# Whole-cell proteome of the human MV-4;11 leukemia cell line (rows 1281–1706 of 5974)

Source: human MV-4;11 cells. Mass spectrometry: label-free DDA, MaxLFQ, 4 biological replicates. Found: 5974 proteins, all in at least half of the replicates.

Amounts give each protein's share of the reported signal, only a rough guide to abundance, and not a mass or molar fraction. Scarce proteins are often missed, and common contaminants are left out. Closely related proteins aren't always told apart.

| rank | symbol | share (ppm) | seen in |
| --- | --- | --- | --- |
| 1281 | NUP54 | 140 | 4/4 |
| 1282 | SERPINB8 | 140 | 4/4 |
| 1283 | CAPN2 | 140 | 4/4 |
| 1284 | KPNA2 | 140 | 4/4 |
| 1285 | PHF5A | 140 | 4/4 |
| 1286 | RUFY1 | 140 | 4/4 |
| 1287 | RAB6A | 140 | 4/4 |
| 1288 | GNL3 | 140 | 4/4 |
| 1289 | UNC45A | 140 | 4/4 |
| 1290 | VAT1 | 130 | 4/4 |
| 1291 | OXSR1 | 130 | 4/4 |
| 1292 | RPS10 | 130 | 4/4 |
| 1293 | RPS27L | 130 | 4/4 |
| 1294 | S100A6 | 130 | 4/4 |
| 1295 | AP1M1 | 130 | 4/4 |
| 1296 | TBL3 | 130 | 4/4 |
| 1297 | PITPNB | 130 | 4/4 |
| 1298 | NDUFS7 | 130 | 4/4 |
| 1299 | ATP6V1C1 | 130 | 4/4 |
| 1300 | PUS1 | 130 | 4/4 |
| 1301 | PLRG1 | 130 | 4/4 |
| 1302 | SH3BP1 | 130 | 4/4 |
| 1303 | RPL38 | 130 | 4/4 |
| 1304 | ALDH4A1 | 130 | 4/4 |
| 1305 | SF3B5 | 130 | 4/4 |
| 1306 | UBXN1 | 130 | 4/4 |
| 1307 | EBNA1BP2 | 130 | 4/4 |
| 1308 | ARF4 | 130 | 4/4 |
| 1309 | KLC1 | 130 | 4/4 |
| 1310 | SEC23IP | 130 | 4/4 |
| 1311 | SRPRB | 130 | 4/4 |
| 1312 | KPNA3 | 130 | 4/4 |
| 1313 | USP9X | 130 | 4/4 |
| 1314 | DNAJB11 | 130 | 4/4 |
| 1315 | COPG2 | 130 | 4/4 |
| 1316 | SNX1 | 130 | 4/4 |
| 1317 | ASNS | 130 | 4/4 |
| 1318 | AP2A2 | 130 | 4/4 |
| 1319 | RAB1B | 130 | 4/4 |
| 1320 | RNASEH2B | 130 | 4/4 |
| 1321 | SUCLA2 | 130 | 4/4 |
| 1322 | HCK | 130 | 4/4 |
| 1323 | ZFR | 130 | 4/4 |
| 1324 | TUBB8/TUBB8B | 130 | 4/4 |
| 1325 | ALDH1B1 | 130 | 4/4 |
| 1326 | STAG2 | 130 | 4/4 |
| 1327 | PYGB | 130 | 4/4 |
| 1328 | LUC7L3 | 130 | 4/4 |
| 1329 | ADRM1 | 130 | 4/4 |
| 1330 | TXNDC12 | 130 | 4/4 |
| 1331 | YLPM1 | 130 | 4/4 |
| 1332 | TOMM20 | 130 | 4/4 |
| 1333 | SEC16A | 130 | 4/4 |
| 1334 | YY1 | 130 | 4/4 |
| 1335 | ROCK1 | 130 | 4/4 |
| 1336 | CLASP2 | 130 | 4/4 |
| 1337 | SNW1 | 130 | 4/4 |
| 1338 | CIAPIN1 | 130 | 4/4 |
| 1339 | PITRM1 | 130 | 4/4 |
| 1340 | NDUFA5 | 130 | 4/4 |
| 1341 | PPP1R7 | 130 | 4/4 |
| 1342 | PSMB3 | 130 | 4/4 |
| 1343 | USP10 | 130 | 4/4 |
| 1344 | VPS26A | 130 | 4/4 |
| 1345 | NDUFV3 | 130 | 4/4 |
| 1346 | NDUFA9 | 130 | 4/4 |
| 1347 | MCCC2 | 130 | 4/4 |
| 1348 | RAD21 | 130 | 4/4 |
| 1349 | ATAD2 | 130 | 4/4 |
| 1350 | ELOA | 130 | 4/4 |
| 1351 | NOC2L | 130 | 4/4 |
| 1352 | PREB | 130 | 4/4 |
| 1353 | PPIF | 130 | 4/4 |
| 1354 | SUMO1 | 130 | 4/4 |
| 1355 | HGH1 | 130 | 4/4 |
| 1356 | PSMD5 | 130 | 4/4 |
| 1357 | ARGLU1 | 130 | 4/4 |
| 1358 | MRC2 | 130 | 4/4 |
| 1359 | HM13 | 120 | 4/4 |
| 1360 | SLK | 120 | 4/4 |
| 1361 | BRIX1 | 120 | 4/4 |
| 1362 | LYPLA2 | 120 | 4/4 |
| 1363 | UTRN | 120 | 4/4 |
| 1364 | SRPRA | 120 | 4/4 |
| 1365 | YBX3 | 120 | 4/4 |
| 1366 | SPART | 120 | 4/4 |
| 1367 | NAE1 | 120 | 4/4 |
| 1368 | NDUFA10 | 120 | 4/4 |
| 1369 | LSM14A | 120 | 4/4 |
| 1370 | SCAMP3 | 120 | 4/4 |
| 1371 | LRRC40 | 120 | 4/4 |
| 1372 | ACP1 | 120 | 4/4 |
| 1373 | MAD1L1 | 120 | 4/4 |
| 1374 | GORASP2 | 120 | 4/4 |
| 1375 | TMA7 | 120 | 4/4 |
| 1376 | SOD2 | 120 | 4/4 |
| 1377 | SRSF5 | 120 | 4/4 |
| 1378 | ADNP | 120 | 4/4 |
| 1379 | NUP160 | 120 | 4/4 |
| 1380 | DIDO1 | 120 | 4/4 |
| 1381 | TKFC | 120 | 4/4 |
| 1382 | CDV3 | 120 | 4/4 |
| 1383 | AHCTF1 | 120 | 4/4 |
| 1384 | GPX1 | 120 | 4/4 |
| 1385 | ECI1 | 120 | 4/4 |
| 1386 | UROD | 120 | 4/4 |
| 1387 | ATP6V1E1 | 120 | 4/4 |
| 1388 | GFPT1 | 120 | 4/4 |
| 1389 | PIN1 | 120 | 4/4 |
| 1390 | PMPCB | 120 | 4/4 |
| 1391 | RNASEH2A | 120 | 4/4 |
| 1392 | APOBR | 120 | 4/4 |
| 1393 | ZRANB2 | 120 | 4/4 |
| 1394 | SLC16A3 | 120 | 4/4 |
| 1395 | FTSJ3 | 120 | 4/4 |
| 1396 | ITPA | 120 | 4/4 |
| 1397 | DYNC1I2 | 120 | 4/4 |
| 1398 | CHAMP1 | 120 | 4/4 |
| 1399 | LNPEP | 120 | 4/4 |
| 1400 | STING1 | 120 | 4/4 |
| 1401 | YTHDF3 | 120 | 4/4 |
| 1402 | IDE | 120 | 4/4 |
| 1403 | MCMBP | 120 | 4/4 |
| 1404 | OGT | 120 | 4/4 |
| 1405 | NCLN | 120 | 4/4 |
| 1406 | PAFAH1B2 | 120 | 4/4 |
| 1407 | NKRF | 120 | 4/4 |
| 1408 | PSMB5 | 120 | 4/4 |
| 1409 | CRIP1 | 120 | 4/4 |
| 1410 | RPS6KA3 | 120 | 4/4 |
| 1411 | ILKAP | 120 | 4/4 |
| 1412 | RNF20 | 120 | 4/4 |
| 1413 | SLC1A4 | 120 | 4/4 |
| 1414 | BLMH | 120 | 4/4 |
| 1415 | GSR | 120 | 4/4 |
| 1416 | CLPP | 120 | 4/4 |
| 1417 | RAB8A | 120 | 4/4 |
| 1418 | CPSF7 | 120 | 4/4 |
| 1419 | KDM3B | 120 | 4/4 |
| 1420 | MTHFD1L | 120 | 4/4 |
| 1421 | PHPT1 | 120 | 4/4 |
| 1422 | UTP14A | 120 | 4/4 |
| 1423 | HSD17B11 | 120 | 4/4 |
| 1424 | RBM10 | 120 | 4/4 |
| 1425 | DOCK10 | 120 | 4/4 |
| 1426 | PTCD3 | 120 | 4/4 |
| 1427 | SPAG9 | 110 | 4/4 |
| 1428 | LPXN | 110 | 4/4 |
| 1429 | ECHDC1 | 110 | 4/4 |
| 1430 | SERPINH1 | 110 | 4/4 |
| 1431 | MYDGF | 110 | 4/4 |
| 1432 | BYSL | 110 | 4/4 |
| 1433 | COPS3 | 110 | 4/4 |
| 1434 | TIMM8B | 110 | 4/4 |
| 1435 | TTC28 | 110 | 4/4 |
| 1436 | SNRPE | 110 | 4/4 |
| 1437 | PSMB6 | 110 | 4/4 |
| 1438 | DPYSL3 | 110 | 4/4 |
| 1439 | CDK11B/CDK11A | 110 | 4/4 |
| 1440 | CEBPZ | 110 | 4/4 |
| 1441 | WBP11 | 110 | 4/4 |
| 1442 | CHTOP | 110 | 4/4 |
| 1443 | HEXB | 110 | 4/4 |
| 1444 | DNPEP | 110 | 4/4 |
| 1445 | ITPR1 | 110 | 4/4 |
| 1446 | NCAPG | 110 | 4/4 |
| 1447 | ATP2B4 | 110 | 4/4 |
| 1448 | PFDN6 | 110 | 4/4 |
| 1449 | UBA3 | 110 | 4/4 |
| 1450 | SKIC8 | 110 | 4/4 |
| 1451 | GSS | 110 | 4/4 |
| 1452 | CPT2 | 110 | 4/4 |
| 1453 | NOP14 | 110 | 4/4 |
| 1454 | COASY | 110 | 4/4 |
| 1455 | ANXA7 | 110 | 4/4 |
| 1456 | PRPF3 | 110 | 4/4 |
| 1457 | RNF40 | 110 | 4/4 |
| 1458 | SF3B4 | 110 | 4/4 |
| 1459 | ARRB1 | 110 | 4/4 |
| 1460 | ADI1 | 110 | 4/4 |
| 1461 | ROCK2 | 110 | 4/4 |
| 1462 | HNRNPLL | 110 | 4/4 |
| 1463 | TMEM109 | 110 | 4/4 |
| 1464 | AQR | 110 | 4/4 |
| 1465 | TBL2 | 110 | 4/4 |
| 1466 | MEMO1 | 110 | 4/4 |
| 1467 | GIGYF2 | 110 | 4/4 |
| 1468 | TUBG1/TUBG2 | 110 | 4/4 |
| 1469 | PPP1R12A | 110 | 4/4 |
| 1470 | FAM98B | 110 | 4/4 |
| 1471 | RIF1 | 110 | 4/4 |
| 1472 | SERPINB6 | 110 | 4/4 |
| 1473 | XAB2 | 110 | 4/4 |
| 1474 | IMPDH1 | 110 | 4/4 |
| 1475 | WDR82 | 110 | 4/4 |
| 1476 | FBP1 | 110 | 4/4 |
| 1477 | FNBP1 | 110 | 4/4 |
| 1478 | CPSF1 | 110 | 4/4 |
| 1479 | SF3B6 | 110 | 4/4 |
| 1480 | TST | 110 | 4/4 |
| 1481 | PFDN2 | 110 | 4/4 |
| 1482 | DHCR24 | 110 | 4/4 |
| 1483 | TSNAX | 110 | 4/4 |
| 1484 | HEXA | 110 | 4/4 |
| 1485 | CLNS1A | 110 | 4/4 |
| 1486 | BAG2 | 110 | 4/4 |
| 1487 | SEPTIN11 | 110 | 4/4 |
| 1488 | PSMD14 | 110 | 4/4 |
| 1489 | GGCT | 110 | 4/4 |
| 1490 | NSDHL | 110 | 4/4 |
| 1491 | RAC1 | 110 | 4/4 |
| 1492 | ITGA5 | 110 | 4/4 |
| 1493 | WAPL | 110 | 4/4 |
| 1494 | FADS2 | 110 | 4/4 |
| 1495 | NOC3L | 110 | 4/4 |
| 1496 | ADD1 | 110 | 4/4 |
| 1497 | DDX27 | 110 | 4/4 |
| 1498 | LTA4H | 110 | 4/4 |
| 1499 | LACTB2 | 110 | 4/4 |
| 1500 | IRF2BP1 | 110 | 4/4 |
| 1501 | TMX3 | 110 | 4/4 |
| 1502 | PARVG | 110 | 4/4 |
| 1503 | NAMPT | 110 | 4/4 |
| 1504 | NCAPH | 110 | 4/4 |
| 1505 | ZNF326 | 110 | 4/4 |
| 1506 | USP15 | 110 | 4/4 |
| 1507 | GMIP | 110 | 4/4 |
| 1508 | KYNU | 110 | 4/4 |
| 1509 | DHX30 | 110 | 4/4 |
| 1510 | LSS | 110 | 4/4 |
| 1511 | QKI | 110 | 4/4 |
| 1512 | ARMC6 | 110 | 4/4 |
| 1513 | MYCBP | 110 | 4/4 |
| 1514 | RBM28 | 110 | 4/4 |
| 1515 | UFL1 | 110 | 4/4 |
| 1516 | PFDN5 | 110 | 4/4 |
| 1517 | UCHL3 | 110 | 4/4 |
| 1518 | CSTF2T | 110 | 4/4 |
| 1519 | SDF2L1 | 110 | 4/4 |
| 1520 | SRSF11 | 110 | 4/4 |
| 1521 | LRRC8C | 110 | 4/4 |
| 1522 | RPL37A | 110 | 4/4 |
| 1523 | MTHFD2 | 110 | 4/4 |
| 1524 | CSRP1 | 110 | 4/4 |
| 1525 | SMARCE1 | 110 | 4/4 |
| 1526 | UTP20 | 110 | 4/4 |
| 1527 | RRP1B | 110 | 4/4 |
| 1528 | GTF2F2 | 110 | 4/4 |
| 1529 | IDH3B | 100 | 4/4 |
| 1530 | OCIAD1 | 100 | 4/4 |
| 1531 | THOC3 | 100 | 4/4 |
| 1532 | DNAJC9 | 100 | 4/4 |
| 1533 | ZEB2 | 100 | 4/4 |
| 1534 | ACTR1B | 100 | 4/4 |
| 1535 | MAGOHB/MAGOH | 100 | 4/4 |
| 1536 | PUM3 | 100 | 4/4 |
| 1537 | ELF1 | 100 | 4/4 |
| 1538 | RRP1 | 100 | 4/4 |
| 1539 | ZNF638 | 100 | 4/4 |
| 1540 | CUL3 | 100 | 4/4 |
| 1541 | CWC27 | 100 | 4/4 |
| 1542 | POP1 | 100 | 4/4 |
| 1543 | BAZ1A | 100 | 4/4 |
| 1544 | ASCC3 | 100 | 4/4 |
| 1545 | LSP1 | 100 | 4/4 |
| 1546 | EMC1 | 100 | 4/4 |
| 1547 | TLN2 | 100 | 4/4 |
| 1548 | ACO1 | 100 | 4/4 |
| 1549 | CEP170 | 100 | 4/4 |
| 1550 | NPM3 | 100 | 4/4 |
| 1551 | ERO1A | 100 | 4/4 |
| 1552 | GOLGB1 | 100 | 4/4 |
| 1553 | ATP5ME | 100 | 4/4 |
| 1554 | NAA50 | 100 | 4/4 |
| 1555 | SPG7 | 100 | 4/4 |
| 1556 | RRS1 | 100 | 4/4 |
| 1557 | HNRNPH2 | 100 | 4/4 |
| 1558 | KPNA4 | 100 | 4/4 |
| 1559 | RAE1 | 100 | 4/4 |
| 1560 | MRPL37 | 100 | 4/4 |
| 1561 | MAD2L1 | 100 | 4/4 |
| 1562 | ELAC2 | 100 | 4/4 |
| 1563 | RBM17 | 100 | 4/4 |
| 1564 | RFC2 | 100 | 4/4 |
| 1565 | RBM15 | 100 | 4/4 |
| 1566 | NOL6 | 100 | 4/4 |
| 1567 | FKBP8 | 100 | 4/4 |
| 1568 | CARHSP1 | 100 | 4/4 |
| 1569 | PLXNB2 | 100 | 4/4 |
| 1570 | UFC1 | 100 | 4/4 |
| 1571 | CDC73 | 100 | 4/4 |
| 1572 | GNB4 | 100 | 4/4 |
| 1573 | RFC3 | 100 | 4/4 |
| 1574 | MRPL46 | 100 | 4/4 |
| 1575 | RFC5 | 100 | 4/4 |
| 1576 | CLPB | 100 | 4/4 |
| 1577 | DBN1 | 100 | 4/4 |
| 1578 | ATP5PF | 100 | 4/4 |
| 1579 | PSMD10 | 100 | 4/4 |
| 1580 | TRNT1 | 99 | 4/4 |
| 1581 | PSPH | 99 | 4/4 |
| 1582 | PRKAR2A | 99 | 4/4 |
| 1583 | IL1RAP | 99 | 4/4 |
| 1584 | NDUFA13 | 99 | 4/4 |
| 1585 | STK4 | 99 | 4/4 |
| 1586 | SLC25A24 | 99 | 4/4 |
| 1587 | SMS | 98 | 4/4 |
| 1588 | TBC1D15 | 98 | 4/4 |
| 1589 | PSMB4 | 98 | 4/4 |
| 1590 | MARCKSL1 | 98 | 4/4 |
| 1591 | HDAC2 | 98 | 4/4 |
| 1592 | GAK | 98 | 4/4 |
| 1593 | MMS19 | 98 | 4/4 |
| 1594 | CASP1 | 98 | 4/4 |
| 1595 | GAR1 | 98 | 4/4 |
| 1596 | POLDIP3 | 98 | 4/4 |
| 1597 | GLG1 | 98 | 4/4 |
| 1598 | ABHD10 | 98 | 4/4 |
| 1599 | TIMM13 | 97 | 4/4 |
| 1600 | WDR36 | 97 | 4/4 |
| 1601 | USP24 | 97 | 4/4 |
| 1602 | MOB1A | 97 | 4/4 |
| 1603 | EPS15L1 | 97 | 4/4 |
| 1604 | CPSF3 | 97 | 4/4 |
| 1605 | TRIR | 97 | 4/4 |
| 1606 | MRI1 | 97 | 4/4 |
| 1607 | GPS1 | 96 | 4/4 |
| 1608 | SPTLC1 | 96 | 4/4 |
| 1609 | ADAM10 | 96 | 4/4 |
| 1610 | SLC25A11 | 96 | 4/4 |
| 1611 | IMPA1 | 96 | 4/4 |
| 1612 | ANXA1 | 96 | 4/4 |
| 1613 | DCK | 96 | 4/4 |
| 1614 | ERMP1 | 96 | 4/4 |
| 1615 | PBRM1 | 96 | 4/4 |
| 1616 | NUP85 | 96 | 4/4 |
| 1617 | TXLNA | 96 | 4/4 |
| 1618 | GIT2 | 96 | 4/4 |
| 1619 | TSFM | 96 | 4/4 |
| 1620 | COX6C | 95 | 4/4 |
| 1621 | ATP5MK | 95 | 4/4 |
| 1622 | NIPSNAP3A | 95 | 4/4 |
| 1623 | MVP | 95 | 4/4 |
| 1624 | RTN3 | 95 | 4/4 |
| 1625 | IK | 95 | 4/4 |
| 1626 | VCPIP1 | 95 | 4/4 |
| 1627 | DNAJC3 | 95 | 4/4 |
| 1628 | UBR5 | 95 | 4/4 |
| 1629 | SNX6 | 94 | 4/4 |
| 1630 | PLOD1 | 94 | 4/4 |
| 1631 | ILK | 94 | 4/4 |
| 1632 | SURF4 | 94 | 4/4 |
| 1633 | PFDN1 | 94 | 4/4 |
| 1634 | DNAJC13 | 94 | 4/4 |
| 1635 | CISD2 | 94 | 4/4 |
| 1636 | NT5C2 | 94 | 4/4 |
| 1637 | EMD | 94 | 4/4 |
| 1638 | TRIP12 | 94 | 4/4 |
| 1639 | TIPRL | 93 | 4/4 |
| 1640 | CLIP1 | 93 | 4/4 |
| 1641 | TTI1 | 93 | 4/4 |
| 1642 | TOMM34 | 93 | 4/4 |
| 1643 | CSNK2B | 93 | 4/4 |
| 1644 | LARP4B | 93 | 4/4 |
| 1645 | SH3GLB1 | 93 | 4/4 |
| 1646 | OGFR | 93 | 4/4 |
| 1647 | NIFK | 92 | 4/4 |
| 1648 | CARM1 | 92 | 4/4 |
| 1649 | ZPR1 | 92 | 4/4 |
| 1650 | PAPOLA | 92 | 4/4 |
| 1651 | HYPK | 92 | 4/4 |
| 1652 | VPS26B | 92 | 4/4 |
| 1653 | STAT3 | 92 | 4/4 |
| 1654 | PWP2 | 92 | 4/4 |
| 1655 | ELP1 | 92 | 4/4 |
| 1656 | APMAP | 91 | 4/4 |
| 1657 | CRKL | 91 | 4/4 |
| 1658 | SWAP70 | 91 | 4/4 |
| 1659 | PPP6C | 91 | 4/4 |
| 1660 | HMGB3 | 91 | 4/4 |
| 1661 | ZMPSTE24 | 91 | 4/4 |
| 1662 | ACSL3 | 91 | 4/4 |
| 1663 | PM20D2 | 91 | 4/4 |
| 1664 | STUB1 | 91 | 4/4 |
| 1665 | RBM26 | 91 | 4/4 |
| 1666 | BCAT2 | 91 | 4/4 |
| 1667 | PLCB2 | 91 | 4/4 |
| 1668 | DNTTIP2 | 90 | 4/4 |
| 1669 | TM9SF3 | 90 | 4/4 |
| 1670 | GUSB | 90 | 4/4 |
| 1671 | TFG | 90 | 4/4 |
| 1672 | MPST | 90 | 4/4 |
| 1673 | PSMD9 | 90 | 4/4 |
| 1674 | DYNLL1 | 90 | 4/4 |
| 1675 | ATP2A3 | 90 | 4/4 |
| 1676 | PTRHD1 | 90 | 4/4 |
| 1677 | FAM107B | 90 | 4/4 |
| 1678 | SIN3A | 90 | 4/4 |
| 1679 | NOC4L | 90 | 4/4 |
| 1680 | DSC2 | 89 | 3/4 |
| 1681 | RFC4 | 89 | 4/4 |
| 1682 | HSPA4L | 89 | 4/4 |
| 1683 | UPF2 | 89 | 4/4 |
| 1684 | DPP9 | 89 | 4/4 |
| 1685 | THOC5 | 89 | 4/4 |
| 1686 | TBC1D5 | 89 | 4/4 |
| 1687 | EIF2B1 | 89 | 4/4 |
| 1688 | PDXK | 89 | 4/4 |
| 1689 | MYO1C | 89 | 4/4 |
| 1690 | CBFB | 88 | 4/4 |
| 1691 | MRPS22 | 88 | 4/4 |
| 1692 | NPC2 | 88 | 4/4 |
| 1693 | POR | 88 | 4/4 |
| 1694 | CDC40 | 88 | 4/4 |
| 1695 | PDCD6 | 88 | 4/4 |
| 1696 | BMS1 | 88 | 4/4 |
| 1697 | ANKRD44 | 87 | 4/4 |
| 1698 | PPP3R1 | 87 | 4/4 |
| 1699 | CASP3 | 87 | 4/4 |
| 1700 | DNAJC2 | 87 | 4/4 |
| 1701 | THOC1 | 87 | 4/4 |
| 1702 | CUL1 | 87 | 4/4 |
| 1703 | TM9SF2 | 87 | 4/4 |
| 1704 | NDUFV2 | 87 | 4/4 |
| 1705 | GMEB2 | 87 | 4/4 |
| 1706 | MAP1S | 87 | 4/4 |